Glutathione S transferase E2 (GstE2) in Drosophila melanogaster [Q7JYZ9]

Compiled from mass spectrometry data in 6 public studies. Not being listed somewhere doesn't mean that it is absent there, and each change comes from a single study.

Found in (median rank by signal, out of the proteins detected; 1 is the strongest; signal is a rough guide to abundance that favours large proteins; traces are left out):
S2R+ cells	no. 720 of 4200 (1 study)
S2 cells	no. 660 of 1400 (1 study)
S2 cells (Drosophila melanogaster with Cricket paralysis virus)	no. 670 of 1400 (1 study)
head	no. 2500 of 5300 (3 studies, 1400 to 2900)

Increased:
salm knockdown vs wild type, in indirect flight muscles of adult Drosophila melanogaster: 1.6× (n=2)